# Sus scrofa LUM (Lumican)

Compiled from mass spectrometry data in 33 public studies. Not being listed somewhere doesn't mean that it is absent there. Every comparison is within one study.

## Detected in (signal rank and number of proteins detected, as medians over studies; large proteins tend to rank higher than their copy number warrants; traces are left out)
  small intestine submucosa; rank 13 of 1300 (1 study)
  breast; rank 23 of 2200 (1 study)
  lung; rank 32 of 2800 (2 studies, 12 to 51)
  endometrium; rank 46 of 5100 (1 study)
  longissimus dorsi muscle; rank 91 of 5100 (1 study)
  vocal fold; rank 51 of 1600 (1 study)
  artery; rank 59 of 2100 (1 study)
  lung; rank 100 of 4200 (2 studies, 66 to 140)
  fermented sausage (Sus scrofa with Lactococcus lactis); rank 71 of 1900 (1 study)
  lung lower lobe; rank 120 of 3200 (1 study)
  lung upper lobe; rank 160 of 2900 (1 study)
  blood plasma; rank 100 of 1000 (1 study)
  skeletal muscle; rank 150 of 1900 (2 studies)
  skeletal muscle; rank 100 of 780 (1 study)
  left atrium; rank 270 of 5200 (1 study)
  right atrium; rank 290 of 5200 (1 study)
  heart; rank 210 of 2400 (1 study)
  cerebrospinal fluid; rank 120 of 740 (1 study)
  blood serum; rank 91 of 320 (1 study)
  right ventricle; rank 370 of 5000 (1 study)
  heart; rank 190 of 1400 (1 study)
  pancreas; rank 490 of 6500 (2 studies, 460 to 520)
  left ventricle; rank 470 of 5000 (1 study)
  heart left ventricle; rank 300 of 1300 (1 study)
  jejunum (Sus scrofa domesticus with Porcine epidemic diarrhea virus); rank 420 of 1300 (1 study)
  stomach pylorus; rank 690 of 3000 (1 study)
  jejunum; rank 460 of 1300 (1 study)
  duodenum; rank 810 of 3500 (1 study)
  liver; rank 900 of 3700 (2 studies, 720 to 1100)
  stomach fundus; rank 740 of 2400 (1 study)
  glomerulus; rank 620 of 1400 (1 study)
  kidney; rank 1100 of 3300 (1 study)
  ileum; rank 2000 of 3300 (1 study)
  distal colon; rank 2000 of 3200 (1 study)
  proximal colon; rank 2100 of 3500 (1 study)
  pituitary gland; rank 3000 of 6400 (1 study)
  cecum; rank 2300 of 3500 (1 study)

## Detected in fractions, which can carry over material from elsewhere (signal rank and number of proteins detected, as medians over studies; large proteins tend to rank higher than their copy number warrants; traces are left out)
  breast, decellularized extracellular matrix; rank 6 of 1300 (1 study)
  small intestine, extracellular matrix; rank 9 of 700 (1 study)
  small intestine, decellularized extracellular matrix; rank 9 of 320 (1 study)
  heart, extracellular matrix; rank 13 of 530 (1 study)
  stomach, decellularized extracellular matrix; rank 25 of 310 (1 study)
  artery, decellularized extracellular matrix; rank 77 of 2400 (1 study)
  adrenal cortex, extracellular matrix; rank 17 of 72 (1 study)
  blood plasma, depleted of abundant proteins; rank 110 of 1100 (1 study)
  blood serum, depleted of abundant proteins; rank 87 of 390 (1 study)